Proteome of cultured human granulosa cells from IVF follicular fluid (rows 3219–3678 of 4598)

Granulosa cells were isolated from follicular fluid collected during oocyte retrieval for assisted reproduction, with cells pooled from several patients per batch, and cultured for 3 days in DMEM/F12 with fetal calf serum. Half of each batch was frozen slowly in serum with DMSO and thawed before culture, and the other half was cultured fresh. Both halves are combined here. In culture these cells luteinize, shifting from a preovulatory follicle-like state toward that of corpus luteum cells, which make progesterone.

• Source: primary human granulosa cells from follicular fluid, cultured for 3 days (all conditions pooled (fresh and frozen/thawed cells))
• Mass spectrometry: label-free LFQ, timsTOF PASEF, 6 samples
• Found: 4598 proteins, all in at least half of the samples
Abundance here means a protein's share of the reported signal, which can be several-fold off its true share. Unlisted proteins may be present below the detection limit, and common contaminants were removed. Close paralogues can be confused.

• MIEN1 [Q9BRT3]; 22 ppm, found in 5 of 6
• GPX7 [Q96SL4]; 22 ppm
• DCAF8L2 [P0C7V8]; 21 ppm, found in 5 of 6
• ARHGEF28 [Q8N1W1]; 21 ppm
• RRAS [P10301]; 21 ppm
• SMG1 [Q96Q15]; 21 ppm, found in 5 of 6
• INTS2 [Q9H0H0]; 21 ppm
• RBBP6 [Q7Z6E9]; 21 ppm
• BAK1 [Q16611]; 21 ppm, found in 5 of 6
• MTARC2 [Q969Z3]; 21 ppm, found in 3 of 6
• VIRMA [Q69YN4]; 21 ppm
• SYS1 [Q8N2H4]; 21 ppm
• NISCH [Q9Y2I1]; 21 ppm, found in 5 of 6
• FADS3 [Q9Y5Q0]; 21 ppm
• DPP9 [Q86TI2]; 21 ppm
• IVNS1ABP [Q9Y6Y0]; 21 ppm, found in 5 of 6
• TANC1 [Q9C0D5]; 21 ppm
• TRIM32 [Q13049]; 21 ppm
• CLN3 [Q13286]; 21 ppm
• UBR1 [Q8IWV7]; 21 ppm
• NOC2L [Q9Y3T9]; 21 ppm
• EIF2B1 [Q14232]; 21 ppm
• UBE2O [Q9C0C9]; 21 ppm
• TRIP4 [Q15650]; 21 ppm
• UBE2J2 [Q8N2K1]; 21 ppm, found in 5 of 6
• ALKBH5 [Q6P6C2]; 21 ppm
• VPS37A [Q8NEZ2]; 21 ppm
• LSM12 [Q3MHD2]; 21 ppm
• STX6 [O43752]; 21 ppm
• ITGA9 [Q13797]; 21 ppm, found in 5 of 6
• PORCN [Q9H237]; 21 ppm
• DOLPP1 [Q86YN1]; 21 ppm, found in 5 of 6
• ARMC1 [Q9NVT9]; 21 ppm, found in 5 of 6
• C8orf82 [Q6P1X6]; 21 ppm
• VPS51 [Q9UID3]; 21 ppm
• SNX5 [Q9Y5X3]; 21 ppm, found in 5 of 6
• LEO1 [Q8WVC0]; 21 ppm
• SLC44A3 [Q8N4M1]; 21 ppm
• MRI1 [Q9BV20]; 20 ppm
• UTP14A [Q9BVJ6]; 20 ppm
• MRPL49 [Q13405]; 20 ppm
• B4GALT4 [O60513]; 20 ppm, found in 5 of 6
• PYCR3 [Q53H96]; 20 ppm
• CHTOP [Q9Y3Y2]; 20 ppm, found in 5 of 6
• ERI3 [O43414]; 20 ppm
• TRAPPC11 [Q7Z392]; 20 ppm
• C17orf75 [Q9HAS0]; 20 ppm, found in 5 of 6
• DIP2B [Q9P265]; 20 ppm
• SENP3 [Q9H4L4]; 20 ppm, found in 5 of 6
• MTFR1L [Q9H019]; 20 ppm, found in 5 of 6
• PPP1R21 [Q6ZMI0]; 20 ppm
• FKBP7 [Q9Y680]; 20 ppm
• TRMT2A [Q8IZ69]; 20 ppm, found in 5 of 6
• SHC1 [P29353]; 20 ppm, found in 5 of 6
• BTD [P43251]; 20 ppm, found in 5 of 6
• RRM2B [Q7LG56]; 20 ppm, found in 5 of 6
• TNFRSF10B [O14763]; 20 ppm, found in 5 of 6
• USP34 [Q70CQ2]; 20 ppm, found in 5 of 6
• ANK3 [Q12955]; 20 ppm
• COMMD10 [Q9Y6G5]; 20 ppm
• CLU [P10909]; 20 ppm, found in 5 of 6
• EDC3 [Q96F86]; 20 ppm, found in 5 of 6
• SLC25A4 [P12235]; 20 ppm, found in 4 of 6
• SREBF1 [P36956]; 20 ppm, found in 5 of 6
• DAAM1 [Q9Y4D1]; 20 ppm
• QDPR [P09417]; 20 ppm
• HSD3B7 [Q9H2F3]; 20 ppm
• ECHDC1 [Q9NTX5]; 20 ppm, found in 5 of 6
• REXO2 [Q9Y3B8]; 20 ppm
• UBA7 [P41226]; 20 ppm
• AAGAB [Q6PD74]; 20 ppm
• RFC4 [P35249]; 20 ppm, found in 5 of 6
• NT5C3A [Q9H0P0]; 20 ppm
• CHMP5 [Q9NZZ3]; 20 ppm, found in 5 of 6
• MCM4 [P33991]; 20 ppm
• PFDN1 [O60925]; 20 ppm
• RBM28 [Q9NW13]; 20 ppm
• GNG10 [P50151]; 20 ppm
• VTA1 [Q9NP79]; 20 ppm
• PTRHD1 [Q6GMV3]; 20 ppm
• EPM2AIP1 [Q7L775]; 20 ppm
• N4BP2 [Q86UW6]; 19 ppm, found in 5 of 6
• LSM4 [Q9Y4Z0]; 19 ppm, found in 4 of 6
• NMI [Q13287]; 19 ppm
• MAEA [Q7L5Y9]; 19 ppm
• SLC26A6 [Q9BXS9]; 19 ppm
• INTS1 [Q8N201]; 19 ppm
• DYSF [O75923]; 19 ppm
• MAIP1 [Q8WWC4]; 19 ppm
• TTC27 [Q6P3X3]; 19 ppm, found in 5 of 6
• PTP4A2 [Q12974]; 19 ppm
• NCOA5 [Q9HCD5]; 19 ppm
• RAP2C [Q9Y3L5]; 19 ppm
• NECAP2 [Q9NVZ3]; 19 ppm, found in 5 of 6
• FUCA2 [Q9BTY2]; 19 ppm
• LGALS12 [Q96DT0]; 19 ppm, found in 5 of 6
• NOP9 [Q86U38]; 19 ppm
• HDDC2 [Q7Z4H3]; 19 ppm, found in 5 of 6
• VTI1A [Q96AJ9]; 19 ppm
• RHOBTB3 [O94955]; 19 ppm
• PAIP1 [Q9H074]; 19 ppm, found in 4 of 6
• TMEM131 [Q92545]; 19 ppm, found in 5 of 6
• WDR48 [Q8TAF3]; 19 ppm
• CCDC25 [Q86WR0]; 19 ppm
• SLMAP [Q14BN4]; 19 ppm
• RWDD1 [Q9H446]; 19 ppm
• INTS13 [Q9NVM9]; 19 ppm
• ATXN2 [H0YH87]; 19 ppm
• OPA3 [Q9H6K4]; 19 ppm, found in 5 of 6
• CCPG1 [Q9ULG6]; 19 ppm
• COMMD4 [Q9H0A8]; 19 ppm
• RCOR1 [Q9UKL0]; 19 ppm
• VEZT [Q9HBM0]; 19 ppm, found in 5 of 6
• KIF2A [O00139]; 19 ppm
• ELP3 [Q9H9T3]; 19 ppm
• MARS2 [Q96GW9]; 19 ppm
• EMC4 [Q5J8M3]; 19 ppm, found in 5 of 6
• RPL35A [P18077]; 19 ppm
• MAGED1 [Q9Y5V3]; 19 ppm
• AASDHPPT [Q9NRN7]; 19 ppm, found in 5 of 6
• COQ6 [Q9Y2Z9]; 19 ppm
• DNAAF5 [Q86Y56]; 19 ppm, found in 5 of 6
• TRIM4 [Q9C037]; 19 ppm
• B4GAT1 [O43505]; 19 ppm
• IGBP1 [P78318]; 19 ppm
• OGFOD1 [Q8N543]; 19 ppm
• NAPRT [Q6XQN6]; 19 ppm
• ZC3H15 [Q8WU90]; 19 ppm, found in 5 of 6
• DMXL1 [Q9Y485]; 19 ppm, found in 5 of 6
• MRPL38 [Q96DV4]; 19 ppm
• TBK1 [Q9UHD2]; 19 ppm
• PLA2G15 [Q8NCC3]; 19 ppm
• PIP4K2B [P78356]; 19 ppm
• SEMA3A [Q14563]; 18 ppm
• ARMCX2 [Q7L311]; 18 ppm
• ITGA3 [P26006]; 18 ppm
• EOGT [Q5NDL2]; 18 ppm
• ANKRD52 [Q8NB46]; 18 ppm, found in 5 of 6
• LAMB1 [P07942]; 18 ppm
• SIRT3 [Q9NTG7]; 18 ppm, found in 5 of 6
• NELFCD [Q8IXH7]; 18 ppm
• VPS41 [P49754]; 18 ppm
• VPS52 [Q8N1B4]; 18 ppm, found in 5 of 6
• PHLDB1 [Q86UU1]; 18 ppm, found in 5 of 6
• ITGB3 [P05106]; 18 ppm
• PLGRKT [Q9HBL7]; 18 ppm, found in 5 of 6
• TGFBR3 [Q03167]; 18 ppm
• CHL1 [O00533]; 18 ppm, found in 5 of 6
• LIMCH1 [Q9UPQ0]; 18 ppm, found in 5 of 6
• OSBPL11 [Q9BXB4]; 18 ppm
• TRAM2 [Q15035]; 18 ppm, found in 5 of 6
• POLR3A [O14802]; 18 ppm
• PDCD10 [Q9BUL8]; 18 ppm
• TFCP2 [Q12800]; 18 ppm
• SELENOI [Q9C0D9]; 18 ppm, found in 4 of 6
• HSPE1-MOB4 [S4R3N1]; 18 ppm, found in 5 of 6
• TMEM164 [Q5U3C3]; 18 ppm
• PYM1 [Q9BRP8]; 18 ppm, found in 4 of 6
• RBM27 [Q9P2N5]; 18 ppm
• ITCH [Q96J02]; 18 ppm
• PUS7 [Q96PZ0]; 18 ppm, found in 5 of 6
• AFTPH [Q6ULP2]; 18 ppm, found in 5 of 6
• HGSNAT [Q68CP4]; 18 ppm
• GRK5 [P34947]; 18 ppm
• TRMT61B [Q9BVS5]; 18 ppm, found in 5 of 6
• RABL6 [Q3YEC7]; 18 ppm
• METTL1 [Q9UBP6]; 18 ppm
• H1-10 [Q92522]; 18 ppm
• POLR1D [P0DPB6]; 18 ppm
• DICER1 [Q9UPY3]; 18 ppm, found in 5 of 6
• PLEK2 [Q9NYT0]; 18 ppm
• PSAT1 [Q9Y617]; 18 ppm
• MPHOSPH8 [Q99549]; 18 ppm
• PUDP [Q08623]; 18 ppm
• LRCH4 [O75427]; 18 ppm
• MLST8 [Q9BVC4]; 18 ppm, found in 5 of 6
• PPP1R2/PPP1R2B [P41236]; 18 ppm
• SENP7 [Q9BQF6]; 18 ppm, found in 5 of 6
• RAB11A [P62491]; 18 ppm, found in 5 of 6
• WLS [Q5T9L3]; 18 ppm, found in 5 of 6
• FDX2 [Q6P4F2]; 18 ppm, found in 3 of 6
• CWC27 [Q6UX04]; 18 ppm, found in 5 of 6
• AARSD1 [Q9BTE6]; 18 ppm
• GATA4 [P43694]; 18 ppm
• CAMSAP3 [Q9P1Y5]; 18 ppm, found in 5 of 6
• SPATS2L [Q9NUQ6]; 18 ppm, found in 5 of 6
• AFG2B [Q9BVQ7]; 18 ppm, found in 5 of 6
• GATB [O75879]; 17 ppm, found in 5 of 6
• RBM17 [Q96I25]; 17 ppm
• BMPR2 [Q13873]; 17 ppm
• PAXX [Q9BUH6]; 17 ppm
• LONP2 [Q86WA8]; 17 ppm
• AIFM2 [Q9BRQ8]; 17 ppm, found in 5 of 6
• SFXN4 [Q6P4A7]; 17 ppm
• VAMP7 [P51809]; 17 ppm
• SLC27A1 [Q6PCB7]; 17 ppm, found in 5 of 6
• DHPS [P49366]; 17 ppm
• WAC [Q9BTA9]; 17 ppm
• PIGG [Q5H8A4]; 17 ppm, found in 5 of 6
• ALAS1 [P13196]; 17 ppm, found in 5 of 6
• NDUFAF6 [Q330K2]; 17 ppm, found in 5 of 6
• SMC2 [O95347]; 17 ppm, found in 5 of 6
• CAPG [P40121]; 17 ppm
• RPS25 [P62851]; 17 ppm
• LAMTOR3 [Q9UHA4]; 17 ppm
• EXOSC2 [Q13868]; 17 ppm, found in 5 of 6
• CAMK2G [Q13555]; 17 ppm, found in 5 of 6
• DDX52 [Q9Y2R4]; 17 ppm
• SLC41A3 [Q96GZ6]; 17 ppm
• SBF1 [O95248]; 17 ppm
• GAK [O14976]; 17 ppm
• IMPDH1 [P20839]; 17 ppm
• FCHSD2 [O94868]; 17 ppm
• NMT2 [O60551]; 17 ppm, found in 5 of 6
• GOLPH3L [Q9H4A5]; 17 ppm
• SIPA1 [Q96FS4]; 17 ppm
• QRICH1 [Q2TAL8]; 17 ppm
• RAB4B [P61018]; 17 ppm
• MGAT1 [P26572]; 17 ppm
• CTCF [P49711]; 17 ppm, found in 5 of 6
• PUM2 [Q8TB72]; 17 ppm
• R3HDM1 [Q15032]; 17 ppm, found in 4 of 6
• SF3B6 [Q9Y3B4]; 17 ppm
• CARMIL1 [Q5VZK9]; 17 ppm
• AARS2 [Q5JTZ9]; 17 ppm
• JAK1 [P23458]; 17 ppm
• TTYH3 [Q9C0H2]; 17 ppm, found in 5 of 6
• RNASET2 [D6REQ6]; 17 ppm, found in 5 of 6
• MCM7 [P33993]; 17 ppm
• POGLUT2 [Q6UW63]; 17 ppm, found in 5 of 6
• SMAD3/SMAD2 [P84022]; 17 ppm, found in 5 of 6
• CCDC69 [A6NI79]; 17 ppm
• EPB41 [P11171]; 17 ppm
• CPSF3 [Q9UKF6]; 17 ppm
• TFB2M [Q9H5Q4]; 17 ppm
• AKT1 [P31749]; 17 ppm, found in 5 of 6
• NUDT16 [Q96DE0]; 17 ppm, found in 5 of 6
• MRPL21 [Q7Z2W9]; 17 ppm
• RAB8B [Q92930]; 17 ppm
• LTN1 [O94822]; 17 ppm, found in 5 of 6
• ANAPC7 [Q9UJX3]; 17 ppm
• TBC1D13 [Q9NVG8]; 17 ppm
• NOMO1 [Q15155]; 17 ppm, found in 5 of 6
• EIF4EBP2 [Q13542]; 17 ppm, found in 5 of 6
• RABEP2 [Q9H5N1]; 17 ppm
• NBN [O60934]; 17 ppm, found in 5 of 6
• MRPS24 [Q96EL2]; 17 ppm, found in 5 of 6
• DCUN1D5 [Q9BTE7]; 17 ppm
• NELFA [Q9H3P2]; 17 ppm
• TRUB1 [Q8WWH5]; 17 ppm
• NCKIPSD [Q9NZQ3]; 17 ppm, found in 5 of 6
• SAMD4B [Q5PRF9]; 17 ppm
• BOD1L1 [Q8NFC6]; 17 ppm
• MRPS25 [P82663]; 17 ppm, found in 5 of 6
• DAXX [Q9UER7]; 17 ppm
• CHST7 [Q9NS84]; 17 ppm
• PTGES [O14684]; 16 ppm, found in 5 of 6
• NOL11 [Q9H8H0]; 16 ppm
• UBE2J1 [Q9Y385]; 16 ppm
• ISYNA1 [Q9NPH2]; 16 ppm
• CARM1 [Q86X55]; 16 ppm, found in 5 of 6
• PI4KA [P42356]; 16 ppm
• OGFR [Q9NZT2]; 16 ppm, found in 5 of 6
• AHCTF1 [Q8WYP5]; 16 ppm
• KLC4 [Q9NSK0]; 16 ppm
• MYO1E [Q12965]; 16 ppm
• VPS53 [Q5VIR6]; 16 ppm, found in 5 of 6
• ACADS [P16219]; 16 ppm, found in 5 of 6
• LARP7 [Q4G0J3]; 16 ppm
• MRPS21 [P82921]; 16 ppm
• DPY19L3 [Q6ZPD9]; 16 ppm
• KIF1B [O60333]; 16 ppm, found in 5 of 6
• TMEM38B [Q9NVV0]; 16 ppm
• HS1BP3 [Q53T59]; 16 ppm
• VPS26C [O14972]; 16 ppm
• AAR2 [Q9Y312]; 16 ppm
• RRAGC/RRAGD [Q9HB90]; 16 ppm
• MED4 [Q9NPJ6]; 16 ppm
• ZSWIM8 [A7E2V4]; 16 ppm, found in 4 of 6
• RAB4A [P20338]; 16 ppm
• GIT1 [Q9Y2X7]; 16 ppm
• NUMB [P49757]; 16 ppm
• STAT6 [P42226]; 16 ppm, found in 5 of 6
• SCRN3 [Q0VDG4]; 16 ppm
• DDX27 [Q96GQ7]; 16 ppm
• BUD31 [P41223]; 16 ppm, found in 4 of 6
• NPEPL1 [Q8NDH3]; 16 ppm
• EML2 [O95834]; 16 ppm
• LRWD1 [Q9UFC0]; 16 ppm
• ACAD8 [Q9UKU7]; 16 ppm, found in 5 of 6
• SPATA20 [Q8TB22]; 16 ppm, found in 5 of 6
• ZC3H11A [O75152]; 16 ppm
• CWC15 [Q9P013]; 16 ppm
• GASK1B [Q6UWH4]; 16 ppm
• IFT25 [Q9Y547]; 16 ppm
• KLHL7 [Q8IXQ5]; 16 ppm
• RTN4IP1 [Q8WWV3]; 16 ppm
• CFH [P08603]; 16 ppm, found in 3 of 6
• LPGAT1 [Q92604]; 16 ppm, found in 5 of 6
• BTN3A3 [O00478]; 16 ppm
• PITHD1 [Q9GZP4]; 16 ppm
• NF1 [P21359]; 16 ppm
• POLR1B [Q9H9Y6]; 16 ppm, found in 5 of 6
• XAB2 [Q9HCS7]; 16 ppm
• MRTO4 [Q9UKD2]; 16 ppm, found in 5 of 6
• BACC1 [Q8IXM2]; 16 ppm, found in 5 of 6
• IRF2BPL [Q9H1B7]; 16 ppm, found in 5 of 6
• MAX [P61244]; 16 ppm, found in 5 of 6
• NOL3 [O60936]; 16 ppm
• SERPINB13 [Q9UIV8]; 16 ppm
• FBXL20 [Q96IG2]; 16 ppm, found in 5 of 6
• NDC1 [Q9BTX1]; 16 ppm
• PTK2 [Q05397]; 16 ppm, found in 5 of 6
• SELENOS [Q9BQE4]; 16 ppm
• UBL4A [P11441]; 16 ppm
• MRPL32 [Q9BYC8]; 16 ppm, found in 5 of 6
• GALK1 [P51570]; 16 ppm, found in 5 of 6
• COQ3 [Q9NZJ6]; 15 ppm, found in 5 of 6
• CRELD2 [Q6UXH1]; 15 ppm, found in 5 of 6
• PCBD1 [P61457]; 15 ppm, found in 4 of 6
• UBR2 [Q8IWV8]; 15 ppm, found in 5 of 6
• MORF4L1 [Q9UBU8]; 15 ppm, found in 5 of 6
• ABCA8 [O94911]; 15 ppm
• BAIAP2L1 [Q9UHR4]; 15 ppm
• BICD2 [Q8TD16]; 15 ppm
• MPHOSPH10 [O00566]; 15 ppm
• TAX1BP1 [Q86VP1]; 15 ppm
• FRMD5 [Q7Z6J6]; 15 ppm
• DSG3 [P32926]; 15 ppm, found in 5 of 6
• MCM6 [Q14566]; 15 ppm
• ULBP1 [Q9BZM6]; 15 ppm
• GPR107 [Q5VW38]; 15 ppm
• CD200 [P41217]; 15 ppm
• ALDH1A1 [P00352]; 15 ppm
• GBP4 [Q96PP9]; 15 ppm
• NAGA [P17050]; 15 ppm
• SMNDC1 [O75940]; 15 ppm, found in 5 of 6
• CCDC50 [Q8IVM0]; 15 ppm
• ADI1 [Q9BV57]; 15 ppm
• SERPINE2 [P07093]; 15 ppm
• METTL13 [Q8N6R0]; 15 ppm
• PPP1R10 [Q96QC0]; 15 ppm, found in 5 of 6
• CPEB4 [Q17RY0]; 15 ppm
• TUBGCP3 [Q96CW5]; 15 ppm, found in 5 of 6
• TMLHE [Q9NVH6]; 15 ppm
• PPM1B [O75688]; 15 ppm, found in 5 of 6
• CDK9 [P50750]; 15 ppm
• ADCK5 [Q3MIX3]; 15 ppm, found in 5 of 6
• ILKAP [Q9H0C8]; 15 ppm
• PGP [A6NDG6]; 15 ppm
• ALOX12 [P18054]; 15 ppm
• EEFSEC [P57772]; 15 ppm
• IKBKG [Q9Y6K9]; 15 ppm
• TOM1L1 [O75674]; 15 ppm, found in 5 of 6
• NOTCH2 [Q04721]; 15 ppm, found in 5 of 6
• MAN2B2 [Q9Y2E5]; 15 ppm, found in 5 of 6
• FNTB [P49356]; 15 ppm, found in 5 of 6
• LRAT [O95237]; 15 ppm
• CLCN7 [P51798]; 15 ppm
• PDZD8 [Q8NEN9]; 15 ppm
• CHMP7 [Q8WUX9]; 15 ppm
• PTPRS [Q13332]; 15 ppm, found in 5 of 6
• GGT7 [Q9UJ14]; 15 ppm, found in 5 of 6
• THEM6 [Q8WUY1]; 15 ppm
• STAM2 [O75886]; 15 ppm
• FOXRED1 [Q96CU9]; 15 ppm, found in 5 of 6
• SHOC2 [Q9UQ13]; 15 ppm, found in 5 of 6
• NUDT12 [Q9BQG2]; 15 ppm
• NOL9 [Q5SY16]; 15 ppm
• AMDHD1 [Q96NU7]; 15 ppm
• TUBGCP2 [Q9BSJ2]; 15 ppm
• PDPK1 [O15530]; 15 ppm
• SH3PXD2B [A1X283]; 15 ppm
• GTF2B [Q00403]; 15 ppm, found in 5 of 6
• PPIL3 [Q9H2H8]; 15 ppm
• DHRS4 [Q9BTZ2]; 15 ppm, found in 5 of 6
• DDX24 [Q9GZR7]; 15 ppm
• MRPL13 [Q9BYD1]; 15 ppm, found in 4 of 6
• ANKHD1 [Q8IWZ3]; 15 ppm, found in 5 of 6
• UTP6 [Q9NYH9]; 15 ppm, found in 5 of 6
• PEX11B [O96011]; 15 ppm
• AGPAT1 [Q99943]; 15 ppm, found in 3 of 6
• CKMT1A [P12532]; 15 ppm, found in 5 of 6
• NOC4L [Q9BVI4]; 15 ppm
• TMEM62 [Q0P6H9]; 15 ppm
• FOXL2 [P58012]; 14 ppm
• TMEM70 [Q9BUB7]; 14 ppm, found in 5 of 6
• SLC41A1 [Q8IVJ1]; 14 ppm
• SERPINB9 [P50453]; 14 ppm, found in 4 of 6
• LRRC1 [Q9BTT6]; 14 ppm
• FBXO7 [Q9Y3I1]; 14 ppm
• DHRSX [Q8N5I4]; 14 ppm, found in 5 of 6
• CAP2 [P40123]; 14 ppm
• APLP2 [Q06481]; 14 ppm
• FAM120B [Q96EK7]; 14 ppm, found in 5 of 6
• RAB2B [Q8WUD1]; 14 ppm
• PPP2R1B [P30154]; 14 ppm
• RPAP3 [Q9H6T3]; 14 ppm, found in 5 of 6
• ARHGAP12 [Q8IWW6]; 14 ppm, found in 5 of 6
• AACS [Q86V21]; 14 ppm
• MLLT11 [Q13015]; 14 ppm
• VPS33B [Q9H267]; 14 ppm, found in 5 of 6
• GSDME [O60443]; 14 ppm
• PRRC2A [P48634]; 14 ppm, found in 5 of 6
• NDUFAF3 [Q9BU61]; 14 ppm, found in 5 of 6
• TMEM33 [P57088]; 14 ppm, found in 4 of 6
• KCTD5 [Q9NXV2]; 14 ppm
• PNKD [Q8N490]; 14 ppm
• GADD45GIP1 [Q8TAE8]; 14 ppm
• PPP1R18 [Q6NYC8]; 14 ppm, found in 5 of 6
• HSPA12A [O43301]; 14 ppm
• Mgu [P10746]; 14 ppm, found in 5 of 6
• ATP6V0A2 [Q9Y487]; 14 ppm
• INTS15 [Q96N11]; 14 ppm, found in 5 of 6
• RAB27A [P51159]; 14 ppm
• CEPT1 [Q9Y6K0]; 14 ppm, found in 4 of 6
• GTF2F2 [P13984]; 14 ppm, found in 5 of 6
• ADAM9 [Q13443]; 14 ppm, found in 5 of 6
• PPP2R5A [Q15172]; 14 ppm
• TRIM56 [Q9BRZ2]; 14 ppm
• MRPL15 [Q9P015]; 14 ppm, found in 5 of 6
• CNOT2 [Q9NZN8]; 14 ppm, found in 4 of 6
• DNAJC2 [Q99543]; 14 ppm
• IBA57 [Q5T440]; 14 ppm
• ULBP3 [Q9BZM4]; 14 ppm, found in 5 of 6
• TIMM17A [Q99595]; 14 ppm, found in 4 of 6
• RIMOC1 [A6NDU8]; 14 ppm, found in 5 of 6
• C1S [P09871]; 14 ppm
• VCPIP1 [Q96JH7]; 14 ppm, found in 5 of 6
• RBM45 [Q8IUH3]; 14 ppm
• PWP1 [Q13610]; 14 ppm
• TXLNG [Q9NUQ3]; 14 ppm, found in 5 of 6
• SARM1 [Q6SZW1]; 14 ppm
• BORCS6 [Q96GS4]; 14 ppm, found in 5 of 6
• GABARAP/GABARAPL1 [O95166]; 14 ppm, found in 3 of 6
• OCRL [Q01968]; 14 ppm
• PAWR [Q96IZ0]; 14 ppm, found in 5 of 6
• ERG28 [Q9UKR5]; 14 ppm, found in 4 of 6
• SLC52A3 [Q9NQ40]; 14 ppm, found in 4 of 6
• DPY19L1 [Q2PZI1]; 14 ppm, found in 5 of 6
• TRAFD1 [O14545]; 14 ppm
• PIK3C2A [O00443]; 14 ppm
• TOR2A [Q5JU69]; 14 ppm, found in 5 of 6
• TAX1BP3 [O14907]; 14 ppm, found in 4 of 6
• ZNG1C/ZNG1E/ZNG1B/… [Q5JTY5]; 14 ppm, found in 5 of 6
• SCAMP4 [Q969E2]; 14 ppm, found in 5 of 6
• AP4B1 [Q9Y6B7]; 14 ppm
• ALG13 [Q9NP73]; 14 ppm, found in 5 of 6
• FAM174A [Q8TBP5]; 14 ppm, found in 5 of 6
• MPO [P05164]; 14 ppm, found in 5 of 6
• ELOA [Q14241]; 14 ppm
• RPP38 [P78345]; 13 ppm, found in 5 of 6
• LYPLAL1 [Q5VWZ2]; 13 ppm
• ARMH3 [Q5T2E6]; 13 ppm, found in 5 of 6
• GGPS1 [O95749]; 13 ppm
• TRAPPC4 [Q9Y296]; 13 ppm, found in 5 of 6
• DMAP1 [Q9NPF5]; 13 ppm, found in 5 of 6
• PRKCH [P24723]; 13 ppm, found in 3 of 6
• ORM1 [P02763]; 13 ppm
• LRRC41 [Q15345]; 13 ppm